# Acid-extracted nuclear proteins of primed human H9 embryonic stem cells

Primed human H9 embryonic stem cells were grown without feeders on Matrigel in Essential 8 medium. Nuclei were isolated and extracted with dilute hydrochloric acid, which recovers histones along with other strongly basic proteins that bind nucleic acids. The proteins were propionylated before tryptic digestion so that modified histone peptides could be profiled by label-free mass spectrometry.

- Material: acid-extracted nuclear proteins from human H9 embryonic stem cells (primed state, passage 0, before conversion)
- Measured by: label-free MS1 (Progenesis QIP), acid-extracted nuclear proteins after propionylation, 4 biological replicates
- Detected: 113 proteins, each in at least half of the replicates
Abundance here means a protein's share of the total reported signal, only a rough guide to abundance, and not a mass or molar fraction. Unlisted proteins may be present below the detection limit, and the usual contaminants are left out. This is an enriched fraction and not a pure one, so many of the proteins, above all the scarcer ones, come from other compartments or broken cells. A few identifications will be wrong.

- H4C1  400000 ppm
- H3C1/H3-4/H3-5  260000 ppm
- HMGA1  120000 ppm
- PSIP1  18000 ppm
- HNRNPC  12000 ppm
- HMGA2  10000 ppm
- HMGN1  10000 ppm
- H3-3A  9300 ppm
- ATP5F1B  9100 ppm
- ALYREF  8400 ppm
- RPL29  8000 ppm
- H2AC21  8000 ppm
- HMGN2  7600 ppm
- H1-4/H1-3  7500 ppm
- HMGN3  6900 ppm
- H2AX  6800 ppm
- H1-2  5600 ppm
- ATP5F1A  5200 ppm
- H2AC6/H2AC18/H2AC1/…  4400 ppm
- HSPA9  4400 ppm
- ATP5IF1  4200 ppm
- ACTB/ACTA2  3800 ppm
- H2BC3  3400 ppm
- NONO  3300 ppm
- RPS27  3200 ppm
- MACROH2A1  2700 ppm
- RPS26P11  2500 ppm
- RPS6  2200 ppm
- SFPQ  2000 ppm
- MACROH2A2  2000 ppm
- H1-5  1900 ppm
- H2BC9  1900 ppm
- RPS8  1800 ppm
- FAU  1600 ppm
- NUCKS1  1600 ppm
- RALY  1500 ppm
- RPL23A  1400 ppm
- H1-10  1400 ppm
- RPS11  1200 ppm
- RPL36  1200 ppm
- RPL21  1200 ppm
- RPL19  1100 ppm
- RPL26L1  1100 ppm
- H2BC18  1000 ppm
- RPL13  1000 ppm
- RPS27A/UBA52  960 ppm
- SARNP  920 ppm
- RNPS1  870 ppm
- RPL31  840 ppm
- H2BC14  830 ppm
- RPS19  830 ppm
- HNRNPA1  810 ppm
- HNRNPU  790 ppm
- RPL24  770 ppm
- SRSF3/SRSF7  770 ppm
- RPF2  740 ppm
- H2BC13/H2BC1  730 ppm
- ARGLU1  730 ppm
- RPL13A/RPL13AP3  730 ppm
- RPL23  710 ppm
- RPL37  700 ppm
- RPS15  660 ppm
- YBX3  650 ppm
- RPL7A  640 ppm
- RPL28  630 ppm
- RSL1D1  600 ppm
- H2AZ2  540 ppm
- RPL5  530 ppm
- RPS24  530 ppm
- COX5A  520 ppm
- CBX5  510 ppm
- RPL4  510 ppm
- RPS28  490 ppm
- HSPD1  460 ppm
- CCDC86  350 ppm
- H1-0  330 ppm
- THRAP3  280 ppm
- TMPO  260 ppm
- RPS14  260 ppm
- RPL35  250 ppm
- SSBP1  250 ppm
- FBL  240 ppm
- RPS18  230 ppm
- KHDRBS1  230 ppm
- HSPA5  220 ppm
- ENO1  220 ppm
- H2BC12L  210 ppm
- RBMX/RBMXL1  190 ppm
- MRPS26  180 ppm
- RPL8  180 ppm
- RPS3A  160 ppm
- HNRNPK  150 ppm
- SNW1  140 ppm
- HP1BP3  140 ppm
- PABPN1  140 ppm
- EBNA1BP2  130 ppm
- SF3B2  130 ppm
- RPL34  120 ppm
- VIM/DES  120 ppm
- TFAM  110 ppm
- RPL10A  110 ppm
- LRPAP1  100 ppm
- HNRNPM  100 ppm
- UQCRC1  84 ppm
- SURF6  75 ppm
- NUMA1  61 ppm
- EIF5B  46 ppm
- RRS1  41 ppm
- CMC1  39 ppm
- H1-1  20 ppm
- HSPA8/HSPA2  19 ppm
- DDX27  7.5 ppm
- LMNB1  7.5 ppm

Core histones H4 and H3 lead the list, followed by the architectural chromatin protein HMGA1 and other HMG proteins, linker histones and many ribosomal proteins, all basic proteins that survive acid extraction. Mitochondrial ATP synthase subunits and the mitochondrial chaperone HSPA9 are also recovered, so this is a crude basic-protein fraction rather than pure chromatin. The four replicates are parallel cultures of the single H9 cell line.